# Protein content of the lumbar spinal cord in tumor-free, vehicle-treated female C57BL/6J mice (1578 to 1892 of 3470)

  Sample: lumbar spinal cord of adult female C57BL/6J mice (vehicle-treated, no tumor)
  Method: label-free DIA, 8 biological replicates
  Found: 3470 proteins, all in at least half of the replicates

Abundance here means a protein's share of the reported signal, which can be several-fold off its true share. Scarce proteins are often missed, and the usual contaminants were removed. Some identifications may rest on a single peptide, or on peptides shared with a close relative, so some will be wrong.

| gene | protein name | abundance (ppm) | found in |
| --- | --- | --- | --- |
| Cul4b | Cullin-4B | 46 | 8/8 |
| Abr | Active breakpoint cluster region-related protein | 46 | 8/8 |
| Nid1 | Nidogen-1 | 46 | 8/8 |
| Ndufb11 | NADH dehydrogenase [ubiquinone] 1 beta subcomplex subunit 11, mitochondrial | 46 | 6/8 |
| Ctnnb1 | Catenin beta-1 | 46 | 8/8 |
| Crat | Carnitine O-acetyltransferase | 46 | 8/8 |
| Nbea | Neurobeachin | 46 | 8/8 |
| Sec13 | Protein SEC13 homolog | 46 | 8/8 |
| Ccdc92 | Coiled-coil domain-containing protein 92 | 46 | 8/8 |
| Sec22b | Vesicle-trafficking protein SEC22b | 45 | 8/8 |
| Myh9 | Myosin-9 | 45 | 8/8 |
| Prpsap2 | Phosphoribosyl pyrophosphate synthase-associated protein 2 | 45 | 8/8 |
| Mccc1 | Methylcrotonoyl-CoA carboxylase subunit alpha, mitochondrial | 45 | 8/8 |
| Crip2 | Cysteine-rich protein 2 | 45 | 8/8 |
| Cygb | Cytoglobin | 45 | 8/8 |
| Braf | Serine/threonine-protein kinase B-raf | 45 | 8/8 |
| Cpt2 | Carnitine O-palmitoyltransferase 2, mitochondrial | 45 | 8/8 |
| Cystm1 | Cysteine-rich and transmembrane domain-containing protein 1 | 45 | 8/8 |
| Psmf1 | Proteasome inhibitor PI31 subunit | 45 | 8/8 |
| Uba5 | Ubiquitin-like modifier-activating enzyme 5 | 45 | 8/8 |
| Cyb5a | Cytochrome b5 | 45 | 8/8 |
| Rala | Ras-related protein Ral-A | 45 | 8/8 |
| Inpp5f | Phosphatidylinositide phosphatase SAC2 | 45 | 8/8 |
| Cntnap2 | Contactin-associated protein-like 2 | 45 | 8/8 |
| Uros | Uroporphyrinogen-III synthase | 45 | 8/8 |
| Macrod1 | ADP-ribose glycohydrolase MACROD1 | 45 | 8/8 |
| Stam | Signal transducing adapter molecule 1 | 45 | 8/8 |
| Ptbp1 | Polypyrimidine tract-binding protein 1 | 45 | 8/8 |
| Pdk3 | [Pyruvate dehydrogenase (acetyl-transferring)] kinase isozyme 3, mitochondrial | 45 | 8/8 |
| Bag2 | BAG family molecular chaperone regulator 2 | 45 | 8/8 |
| Gga3 | ADP-ribosylation factor-binding protein GGA3 | 44 | 8/8 |
| Hexb | Beta-hexosaminidase subunit beta | 44 | 8/8 |
| Ndufc2 | NADH dehydrogenase [ubiquinone] 1 subunit C2 | 44 | 8/8 |
| Stub1 | E3 ubiquitin-protein ligase CHIP | 44 | 8/8 |
| Armc1 | Armadillo repeat-containing protein 1 | 44 | 8/8 |
| Snrpa1 | U2 small nuclear ribonucleoprotein A' | 44 | 8/8 |
| Ewsr1 | RNA-binding protein EWS | 44 | 8/8 |
| Pak2 | Serine/threonine-protein kinase PAK 2 | 44 | 8/8 |
| Srsf6 | Serine/arginine-rich splicing factor 6 | 44 | 8/8 |
| Bckdhb | 2-oxoisovalerate dehydrogenase subunit beta, mitochondrial | 44 | 8/8 |
| Map6d1 | MAP6 domain-containing protein 1 | 44 | 8/8 |
| Camk1 | Calcium/calmodulin-dependent protein kinase type 1 | 44 | 8/8 |
| Dffa | DNA fragmentation factor subunit alpha | 44 | 8/8 |
| Kpna4 | Importin subunit alpha-3 | 44 | 8/8 |
| M6pr | Cation-dependent mannose-6-phosphate receptor | 44 | 8/8 |
| Asl | Argininosuccinate lyase | 44 | 8/8 |
| Limk1 | LIM domain kinase 1 | 44 | 8/8 |
| Prkar1a | cAMP-dependent protein kinase type I-alpha regulatory subunit | 44 | 8/8 |
| Gc | Vitamin D-binding protein | 44 | 8/8 |
| Rab9b | Ras-related protein Rab-9B | 44 | 8/8 |
| Dnajb11 | DnaJ homolog subfamily B member 11 | 44 | 8/8 |
| Gbe1 | 1,4-alpha-glucan-branching enzyme | 44 | 8/8 |
| Rab4b | Ras-related protein Rab-4B | 44 | 8/8 |
| Pkia | cAMP-dependent protein kinase inhibitor alpha | 44 | 8/8 |
| Ppp1r1b | Protein phosphatase 1 regulatory subunit 1B | 44 | 8/8 |
| Opa1 | Dynamin-like GTPase OPA1, mitochondrial | 44 | 8/8 |
| Gpr37l1 | G-protein coupled receptor 37-like 1 | 44 | 8/8 |
| Chchd6 | MICOS complex subunit Mic25 | 44 | 8/8 |
| Cul2 | Cullin-2 | 44 | 8/8 |
| Arhgef6 | Rho guanine nucleotide exchange factor 6 | 44 | 8/8 |
| Gclc | Glutamate--cysteine ligase catalytic subunit | 44 | 8/8 |
| Rpl21 | Large ribosomal subunit protein eL21 | 43 | 8/8 |
| Cuta | Protein CutA | 43 | 8/8 |
| Tmem30a | Cell cycle control protein 50A | 43 | 8/8 |
| Clvs1 | Clavesin-1 | 43 | 8/8 |
| Ube3a | Ubiquitin-protein ligase E3A | 43 | 8/8 |
| Q8C3W1 | Uncharacterized protein C1orf198 homolog | 43 | 8/8 |
| Clns1a | Methylosome subunit pICln | 43 | 8/8 |
| Rab23 | Ras-related protein Rab-23 | 43 | 8/8 |
| Rab1b | Ras-related protein Rab-1B | 43 | 8/8 |
| Galm | Galactose mutarotase | 43 | 8/8 |
| Lsm12 | Protein LSM12 | 43 | 8/8 |
| Bles03 | UPF0696 protein C11orf68 homolog | 43 | 8/8 |
| Haghl | Hydroxyacylglutathione hydrolase-like protein | 43 | 8/8 |
| Dhrs1 | Dehydrogenase/reductase SDR family member 1 | 43 | 8/8 |
| Pgm3 | Phosphoacetylglucosamine mutase | 43 | 8/8 |
| Ensa | Alpha-endosulfine | 43 | 8/8 |
| Comt | Catechol O-methyltransferase | 43 | 8/8 |
| Ift22 | Intraflagellar transport protein 22 homolog | 43 | 8/8 |
| Actr10 | Actin-related protein 10 | 43 | 8/8 |
| Nagk | N-acetyl-D-glucosamine kinase | 43 | 8/8 |
| Ruvbl1 | RuvB-like 1 | 42 | 8/8 |
| Rock1 | Rho-associated protein kinase 1 | 42 | 8/8 |
| Akr1e2 | 1,5-anhydro-D-fructose reductase | 42 | 8/8 |
| Mecr | Enoyl-[acyl-carrier-protein] reductase, mitochondrial | 42 | 8/8 |
| Ppp1r9b | Neurabin-2 | 42 | 8/8 |
| Nes | Nestin | 42 | 8/8 |
| Strn | Striatin | 42 | 8/8 |
| Pycr3 | Pyrroline-5-carboxylate reductase 3 | 42 | 8/8 |
| Zbtb8os | Protein archease | 42 | 8/8 |
| Nit2 | Omega-amidase NIT2 | 42 | 8/8 |
| Acaa1a | 3-ketoacyl-CoA thiolase A, peroxisomal | 42 | 8/8 |
| Bhmt | Betaine--homocysteine S-methyltransferase 1 | 42 | 5/8 |
| Hdgfl3 | Hepatoma-derived growth factor-related protein 3 | 42 | 8/8 |
| Mbnl1 | Muscleblind-like protein 1 | 42 | 8/8 |
| Apoh | Beta-2-glycoprotein 1 | 42 | 8/8 |
| Rsu1 | Ras suppressor protein 1 | 42 | 8/8 |
| Chat | Choline O-acetyltransferase | 42 | 8/8 |
| Prelp | Prolargin | 41 | 8/8 |
| Gmppb | Mannose-1-phosphate guanylyltransferase catalytic subunit beta | 41 | 8/8 |
| Aldh3a2 | Aldehyde dehydrogenase family 3 member A2 | 41 | 8/8 |
| Gapvd1 | GTPase-activating protein and VPS9 domain-containing protein 1 | 41 | 8/8 |
| Dnm2 | Dynamin-2 | 41 | 8/8 |
| Fgb | Fibrinogen beta chain | 41 | 8/8 |
| Inpp4a | Inositol polyphosphate-4-phosphatase type I A | 41 | 8/8 |
| Stim1 | Stromal interaction molecule 1 | 41 | 8/8 |
| Msi2 | RNA-binding protein Musashi homolog 2 | 41 | 8/8 |
| Larp1 | La-related protein 1 | 41 | 8/8 |
| Ndufb4 | NADH dehydrogenase [ubiquinone] 1 beta subcomplex subunit 4 | 41 | 8/8 |
| Gnl1 | Guanine nucleotide-binding protein-like 1 | 41 | 8/8 |
| Sec14l2 | SEC14-like protein 2 | 41 | 8/8 |
| Elavl2 | ELAV-like protein 2 | 41 | 8/8 |
| Timm10 | Mitochondrial import inner membrane translocase subunit Tim10 | 41 | 8/8 |
| Micos10 | MICOS complex subunit Mic10 | 41 | 8/8 |
| Rab5b | Ras-related protein Rab-5B | 41 | 8/8 |
| Abce1 | ATP-binding cassette sub-family E member 1 | 41 | 8/8 |
| Aimp1 | Aminoacyl tRNA synthase complex-interacting multifunctional protein 1 | 41 | 8/8 |
| Flot1 | Flotillin-1 | 41 | 8/8 |
| Dnajc3 | DnaJ homolog subfamily C member 3 | 41 | 8/8 |
| Cadm2 | Cell adhesion molecule 2 | 41 | 8/8 |
| Cul5 | Cullin-5 | 41 | 8/8 |
| Nop56 | Nucleolar protein 56 | 41 | 8/8 |
| Kyat1 | Kynurenine--oxoglutarate transaminase 1 | 41 | 8/8 |
| Ccs | Copper chaperone for superoxide dismutase | 41 | 8/8 |
| Arpc1b | Actin-related protein 2/3 complex subunit 1B | 41 | 8/8 |
| Mal2 | Protein MAL2 | 41 | 8/8 |
| Ppm1h | Protein phosphatase 1H | 41 | 8/8 |
| Tnpo1 | Transportin-1 | 41 | 8/8 |
| Fsd1l | FSD1-like protein | 40 | 8/8 |
| Pacs1 | Phosphofurin acidic cluster sorting protein 1 | 40 | 8/8 |
| Trappc4 | Trafficking protein particle complex subunit 4 | 40 | 8/8 |
| Alg2 | Alpha-1,3/1,6-mannosyltransferase ALG2 | 40 | 8/8 |
| Cmas | N-acylneuraminate cytidylyltransferase | 40 | 8/8 |
| Hyou1 | Hypoxia up-regulated protein 1 | 40 | 8/8 |
| Asah1 | Acid ceramidase | 40 | 8/8 |
| Safb | Scaffold attachment factor B1 | 40 | 8/8 |
| Ppp3cc | Serine/threonine-protein phosphatase 2B catalytic subunit gamma isoform | 40 | 8/8 |
| Ubl5 | Ubiquitin-like protein 5 | 40 | 8/8 |
| Trap1 | Heat shock protein 75 kDa, mitochondrial | 40 | 8/8 |
| Enah | Protein enabled homolog | 40 | 8/8 |
| Avil | Advillin | 40 | 8/8 |
| Babam1 | BRISC and BRCA1-A complex member 1 | 40 | 8/8 |
| Arhgdib | Rho GDP-dissociation inhibitor 2 | 40 | 8/8 |
| Tcp11l1 | T-complex protein 11-like protein 1 | 40 | 8/8 |
| G3bp2 | Ras GTPase-activating protein-binding protein 2 | 40 | 8/8 |
| Nt5dc3 | 5'-nucleotidase domain-containing protein 3 | 40 | 8/8 |
| Vps13c | Intermembrane lipid transfer protein VPS13C | 40 | 8/8 |
| Plbd2 | Putative phospholipase B-like 2 | 40 | 8/8 |
| Prkcb | Protein kinase C beta type | 40 | 8/8 |
| Lsm3 | U6 snRNA-associated Sm-like protein LSm3 | 40 | 8/8 |
| Aip | AH receptor-interacting protein | 40 | 8/8 |
| Xpo1 | Exportin-1 | 40 | 8/8 |
| Stk24 | Serine/threonine-protein kinase 24 | 40 | 8/8 |
| Hsd17b4 | Peroxisomal multifunctional enzyme type 2 | 40 | 8/8 |
| Col1a1 | Collagen alpha-1(I) chain | 40 | 7/8 |
| Kpna6 | Importin subunit alpha-7 | 40 | 8/8 |
| Tubb6 | Tubulin beta-6 chain | 40 | 8/8 |
| Zranb2 | Zinc finger Ran-binding domain-containing protein 2 | 39 | 8/8 |
| Pfas | Phosphoribosylformylglycinamidine synthase | 39 | 8/8 |
| Trappc3 | Trafficking protein particle complex subunit 3 | 39 | 8/8 |
| Babam2 | BRISC and BRCA1-A complex member 2 | 39 | 8/8 |
| Tomm70 | Mitochondrial import receptor subunit TOM70 | 39 | 8/8 |
| Necab2 | N-terminal EF-hand calcium-binding protein 2 | 39 | 8/8 |
| Hsdl2 | Hydroxysteroid dehydrogenase-like protein 2 | 39 | 8/8 |
| Nrbp2 | Nuclear receptor-binding protein 2 | 39 | 8/8 |
| Etf1 | Eukaryotic peptide chain release factor subunit 1 | 39 | 8/8 |
| Nckap1 | Nck-associated protein 1 | 39 | 8/8 |
| Dennd10 | DENN domain-containing protein 10 | 39 | 8/8 |
| Eif3g | Eukaryotic translation initiation factor 3 subunit G | 39 | 8/8 |
| Ppm1b | Protein phosphatase 1B | 39 | 8/8 |
| Tsfm | Elongation factor Ts, mitochondrial | 39 | 8/8 |
| Tpd52l1 | Tumor protein D53 | 39 | 8/8 |
| Dctn6 | Dynactin subunit 6 | 39 | 8/8 |
| Osbp | Oxysterol-binding protein 1 | 39 | 8/8 |
| Mcrip1 | Mapk-regulated corepressor-interacting protein 1 | 39 | 8/8 |
| Tecr | Very-long-chain enoyl-CoA reductase | 39 | 8/8 |
| Vgf | Neurosecretory protein VGF | 39 | 8/8 |
| Sdsl | Serine dehydratase-like | 39 | 8/8 |
| Ist1 | IST1 homolog | 39 | 8/8 |
| Gcdh | Glutaryl-CoA dehydrogenase, mitochondrial | 39 | 8/8 |
| Nop58 | Nucleolar protein 58 | 39 | 8/8 |
| Rnf214 | RING finger protein 214 | 39 | 8/8 |
| Fgg | Fibrinogen gamma chain | 39 | 8/8 |
| Slc25a25 | Mitochondrial adenyl nucleotide antiporter SLC25A25 | 39 | 6/8 |
| Gfer | FAD-linked sulfhydryl oxidase ALR | 39 | 8/8 |
| Fdx1 | Adrenodoxin, mitochondrial | 39 | 8/8 |
| Pycr2 | Pyrroline-5-carboxylate reductase 2 | 39 | 8/8 |
| Pdk2 | [Pyruvate dehydrogenase (acetyl-transferring)] kinase isozyme 2, mitochondrial | 39 | 8/8 |
| Sgsm1 | Small G protein signaling modulator 1 | 38 | 8/8 |
| Acot11 | Acyl-coenzyme A thioesterase 11 | 38 | 8/8 |
| Tubal3 | Tubulin alpha chain-like 3 | 38 | 8/8 |
| Iqsec1 | IQ motif and SEC7 domain-containing protein 1 | 38 | 8/8 |
| Pcyox1l | Prenylcysteine oxidase 1-like | 38 | 8/8 |
| Rap2a | Ras-related protein Rap-2a | 38 | 8/8 |
| H2bc21/H2bc26/H2bu2 | Histone H2B type 2-E | 38 | 8/8 |
| Cd44 | CD44 antigen | 38 | 8/8 |
| Magi1 | Membrane-associated guanylate kinase, WW and PDZ domain-containing protein 1 | 38 | 8/8 |
| Lrp1 | Prolow-density lipoprotein receptor-related protein 1 | 38 | 8/8 |
| Plcb1 | 1-phosphatidylinositol 4,5-bisphosphate phosphodiesterase beta-1 | 38 | 8/8 |
| Ilf3 | Interleukin enhancer-binding factor 3 | 38 | 8/8 |
| Rgn | Regucalcin | 38 | 6/8 |
| Pcca | Propionyl-CoA carboxylase alpha chain, mitochondrial | 38 | 8/8 |
| Acss1 | Acetyl-coenzyme A synthetase 2-like, mitochondrial | 38 | 8/8 |
| Cbx3 | Chromobox protein homolog 3 | 38 | 8/8 |
| Chgb | Secretogranin-1 | 38 | 8/8 |
| Adprs | ADP-ribosylhydrolase ARH3 | 38 | 8/8 |
| Csk | Tyrosine-protein kinase CSK | 38 | 8/8 |
| Maoa | Amine oxidase [flavin-containing] A | 38 | 8/8 |
| Tra2a | Transformer-2 protein homolog alpha | 38 | 8/8 |
| Ppp2r5b | Serine/threonine-protein phosphatase 2A 56 kDa regulatory subunit beta isoform | 38 | 8/8 |
| Ttll12 | Tubulin--tyrosine ligase-like protein 12 | 38 | 8/8 |
| Sf1 | Splicing factor 1 | 38 | 8/8 |
| Ubr4 | E3 ubiquitin-protein ligase UBR4 | 38 | 8/8 |
| Cbx1 | Chromobox protein homolog 1 | 38 | 8/8 |
| Nudcd2 | NudC domain-containing protein 2 | 38 | 8/8 |
| Lamtor3 | Ragulator complex protein LAMTOR3 | 37 | 8/8 |
| Slc2a3 | Solute carrier family 2, facilitated glucose transporter member 3 | 37 | 8/8 |
| Rheb | GTP-binding protein Rheb | 37 | 8/8 |
| Ndufa13 | NADH dehydrogenase [ubiquinone] 1 alpha subcomplex subunit 13 | 37 | 6/8 |
| Bcas3 | BCAS3 microtubule associated cell migration factor | 37 | 8/8 |
| Col1a2 | Collagen alpha-2(I) chain | 37 | 8/8 |
| Mydgf | Myeloid-derived growth factor | 37 | 8/8 |
| Cdkn1b | Cyclin-dependent kinase inhibitor 1B | 37 | 8/8 |
| Snx4 | Sorting nexin-4 | 37 | 8/8 |
| Hnrnpul1 | Heterogeneous nuclear ribonucleoprotein U-like protein 1 | 37 | 8/8 |
| Eif3d | Eukaryotic translation initiation factor 3 subunit D | 37 | 8/8 |
| Rpl24 | Large ribosomal subunit protein eL24 | 37 | 8/8 |
| Nrcam | Neuronal cell adhesion molecule | 37 | 8/8 |
| Sfxn3 | Sideroflexin-3 | 37 | 8/8 |
| Farp1 | FERM, ARHGEF and pleckstrin domain-containing protein 1 | 37 | 8/8 |
| Vps4b | Vacuolar protein sorting-associated protein 4B | 37 | 8/8 |
| Myl9 | Myosin regulatory light polypeptide 9 | 37 | 8/8 |
| Mtmr9 | Myotubularin-related protein 9 | 37 | 8/8 |
| Lhpp | Phospholysine phosphohistidine inorganic pyrophosphate phosphatase | 37 | 8/8 |
| Rragc | Ras-related GTP-binding protein C | 37 | 8/8 |
| Pmm2 | Phosphomannomutase 2 | 37 | 8/8 |
| Acot9 | Acyl-coenzyme A thioesterase 9, mitochondrial | 37 | 8/8 |
| Fam136a | Protein FAM136A | 37 | 8/8 |
| Me2 | NAD-dependent malic enzyme, mitochondrial | 37 | 8/8 |
| Ndel1 | Nuclear distribution protein nudE-like 1 | 37 | 8/8 |
| Pcbp3 | Poly(rC)-binding protein 3 | 37 | 8/8 |
| Wnk1 | Serine/threonine-protein kinase WNK1 | 37 | 8/8 |
| Nudt21 | Cleavage and polyadenylation specificity factor subunit 5 | 37 | 8/8 |
| Svip | Small VCP/p97-interacting protein | 37 | 8/8 |
| Ndufb1 | NADH dehydrogenase [ubiquinone] 1 beta subcomplex subunit 1 | 37 | 8/8 |
| Eps15 | Epidermal growth factor receptor substrate 15 | 36 | 8/8 |
| Kif3a | Kinesin-like protein KIF3A | 36 | 8/8 |
| Jam3 | Junctional adhesion molecule C | 36 | 8/8 |
| Usp7 | Ubiquitin carboxyl-terminal hydrolase 7 | 36 | 8/8 |
| Ccdc85c | Coiled-coil domain-containing protein 85C | 36 | 8/8 |
| Gatd1 | Glutamine amidotransferase-like class 1 domain-containing protein 1 | 36 | 8/8 |
| Cbr4 | 3-oxoacyl-[acyl-carrier-protein] reductase | 36 | 8/8 |
| Mcam | Cell surface glycoprotein MUC18 | 36 | 8/8 |
| Nfu1 | NFU1 iron-sulfur cluster scaffold homolog, mitochondrial | 36 | 8/8 |
| Uchl5 | Ubiquitin carboxyl-terminal hydrolase isozyme L5 | 36 | 8/8 |
| Nudt2 | Bis(5'-nucleosyl)-tetraphosphatase [asymmetrical] | 36 | 8/8 |
| Lrpap1 | Alpha-2-macroglobulin receptor-associated protein | 36 | 8/8 |
| Ndufb3 | NADH dehydrogenase [ubiquinone] 1 beta subcomplex subunit 3 | 36 | 8/8 |
| Wdr37 | WD repeat-containing protein 37 | 36 | 8/8 |
| Ndufb9 | NADH dehydrogenase [ubiquinone] 1 beta subcomplex subunit 9 | 36 | 8/8 |
| Abi1 | Abl interactor 1 | 36 | 8/8 |
| Nck2 | Cytoplasmic protein NCK2 | 36 | 8/8 |
| Ogt | UDP-N-acetylglucosamine--peptide N-acetylglucosaminyltransferase 110 kDa subunit | 36 | 8/8 |
| Cask | Peripheral plasma membrane protein CASK | 36 | 8/8 |
| Itga6 | Integrin alpha-6 | 36 | 7/8 |
| Fabp4 | Fatty acid-binding protein, adipocyte | 36 | 8/8 |
| Hddc2 | 5'-deoxynucleotidase HDDC2 | 36 | 8/8 |
| Ppp2r5c | Serine/threonine-protein phosphatase 2A 56 kDa regulatory subunit gamma isoform | 36 | 8/8 |
| Pdap1 | 28 kDa heat- and acid-stable phosphoprotein | 36 | 8/8 |
| Pde12 | 2',5'-phosphodiesterase 12 | 36 | 8/8 |
| Stk38l | Serine/threonine-protein kinase 38-like | 36 | 8/8 |
| Cpne6 | Copine-6 | 36 | 8/8 |
| Clic1 | Chloride intracellular channel protein 1 | 36 | 8/8 |
| Gstk1 | Glutathione S-transferase kappa 1 | 36 | 8/8 |
| Gja1 | Gap junction alpha-1 protein | 36 | 8/8 |
| Epm2aip1 | EPM2A-interacting protein 1 | 36 | 8/8 |
| Tjp2 | Tight junction protein 2 | 35 | 8/8 |
| Gstm6 | Glutathione S-transferase Mu 6 | 35 | 8/8 |
| Eif3e | Eukaryotic translation initiation factor 3 subunit E | 35 | 8/8 |
| Vps26a | Vacuolar protein sorting-associated protein 26A | 35 | 8/8 |
| Rpl29 | Large ribosomal subunit protein eL29 | 35 | 7/8 |
| Hpcal1 | Hippocalcin-like protein 1 | 35 | 8/8 |
| Rhobtb2/Rhobtb1 | Rho-related BTB domain-containing protein 2 | 35 | 8/8 |
| Ccar2 | Cell cycle and apoptosis regulator protein 2 | 35 | 8/8 |
| Gnaz | Guanine nucleotide-binding protein G(z) subunit alpha | 35 | 8/8 |
| Naa15 | N-alpha-acetyltransferase 15, NatA auxiliary subunit | 35 | 8/8 |
| Map1s | Microtubule-associated protein 1S | 35 | 8/8 |
| Pam | Peptidyl-glycine alpha-amidating monooxygenase | 35 | 8/8 |
| Dpm1 | Dolichol-phosphate mannosyltransferase subunit 1 | 35 | 8/8 |
| Abcf1 | ATP-binding cassette sub-family F member 1 | 35 | 8/8 |
| Abhd10 | Palmitoyl-protein thioesterase ABHD10, mitochondrial | 35 | 8/8 |
| Cirbp | Cold-inducible RNA-binding protein | 35 | 8/8 |
| Rimkla | N-acetylaspartylglutamate synthase A | 35 | 8/8 |
| Cenpv | Centromere protein V | 35 | 8/8 |
| Htra2 | Serine protease HTRA2, mitochondrial | 35 | 8/8 |
| Kank4 | KN motif and ankyrin repeat domain-containing protein 4 | 35 | 8/8 |
| Clpp | ATP-dependent Clp protease proteolytic subunit, mitochondrial | 35 | 8/8 |
| Myo1d | Unconventional myosin-Id | 35 | 8/8 |
| Mgll | Monoglyceride lipase | 35 | 8/8 |
| Ckap5 | Cytoskeleton-associated protein 5 | 35 | 8/8 |
| Xpo7 | Exportin-7 | 35 | 8/8 |
| Banf1 | Barrier-to-autointegration factor | 35 | 8/8 |
| Mcts1 | Malignant T-cell-amplified sequence 1 | 35 | 8/8 |
| Sae1 | SUMO-activating enzyme subunit 1 | 35 | 8/8 |
| Sar1b | Small COPII coat GTPase SAR1B | 35 | 8/8 |
| Cstf2 | Cleavage stimulation factor subunit 2 | 35 | 8/8 |
| Mtmr6 | Phosphatidylinositol-3,5-bisphosphate 3-phosphatase MTMR6 | 35 | 8/8 |
| Fmod | Fibromodulin | 35 | 8/8 |
| Pip5k1c | Phosphatidylinositol 4-phosphate 5-kinase type-1 gamma | 35 | 8/8 |
| Arfgap1 | ADP-ribosylation factor GTPase-activating protein 1 | 34 | 8/8 |
| Reep1 | Receptor expression-enhancing protein 1 | 34 | 8/8 |
| RtcA | RNA 3'-terminal phosphate cyclase | 34 | 8/8 |
| Lin7a | Protein lin-7 homolog A | 34 | 8/8 |
| Nhlrc2 | NHL repeat-containing protein 2 | 34 | 8/8 |
| L1cam | Neural cell adhesion molecule L1 | 34 | 8/8 |